**PS 44:7**

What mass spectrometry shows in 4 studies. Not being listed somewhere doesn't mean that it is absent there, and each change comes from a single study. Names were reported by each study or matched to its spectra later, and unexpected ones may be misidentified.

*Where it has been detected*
  BT-549 cells (Homo sapiens) [1 study]
  epididymal adipose tissue (Mus musculus) [1 study]
  cerebral cortex (Mus musculus) [1 study]
  liver (Mus musculus) [1 study]
  skeletal muscle (Mus musculus) [1 study]
  brain (Mus musculus) [1 study]
  spinal cord (Mus musculus) [1 study]

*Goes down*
  Cre-positive (Myrf loss) vs Cre-negative, 12 weeks after tamoxifen, in spinal cord of Plp1-iCKO-Myrf mice: 3.2x (n=5)